== fdhA (Glutathione-independent formaldehyde dehydrogenase), Pseudomonas aeruginosa [Q9HTE3] ==

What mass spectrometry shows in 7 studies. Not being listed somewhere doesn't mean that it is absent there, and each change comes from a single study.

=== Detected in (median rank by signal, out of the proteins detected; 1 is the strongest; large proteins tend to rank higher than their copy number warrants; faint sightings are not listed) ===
- pellicle biofilm | no. 400 of 1800 (1 study)
- cultured cells | no. 990 of 3800 (6 studies, 760 to 1900)
- cultured cells (Pseudomonas aeruginosa with Pseudomonas phage phiKZ) | no. 1700 of 2700 (1 study)

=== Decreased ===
- 24 h carbon starvation (after nitrogen starvation) vs 48 h nitrogen starvation [Pseudomonas aeruginosa UCBPP-PA14 cells in MOPS minimal medium]: 2.5× (n=4)
- nutrient-replete growth vs 48 h nitrogen starvation [Pseudomonas aeruginosa UCBPP-PA14 cells in MOPS minimal medium]: 2.2× (n=4)